Title: PS 37:5

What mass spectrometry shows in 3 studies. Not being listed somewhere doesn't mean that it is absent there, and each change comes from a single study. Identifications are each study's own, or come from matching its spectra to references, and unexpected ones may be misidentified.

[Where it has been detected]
• frontal cortex (Homo sapiens)	1 study
• liver (Mus musculus)	1 study
• kidney (Mus musculus)	1 study

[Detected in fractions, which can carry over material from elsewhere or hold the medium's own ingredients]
• frontal cortex, extracellular vesicles (Homo sapiens)	1 study